# CELE_F22E12.1, BPTI/Kunitz inhibitor domain-containing protein, Caenorhabditis elegans

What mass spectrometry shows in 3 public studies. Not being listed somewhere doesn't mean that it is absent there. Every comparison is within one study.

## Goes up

• insoluble protein aggregates from Caenorhabditis elegans | day 6 vs day 0, wild type | quantified only in wt D6 (n=3)
• whole adult Caenorhabditis elegans worms fed E. coli HT115 | adult day 12 vs adult day 2, both control RNAi | 1.7x (n=5)

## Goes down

• 1-day-old adult Caenorhabditis elegans wild-type worms | cisplatin (300 ug/ml, 6 h) vs untreated | 1.4x (n=4)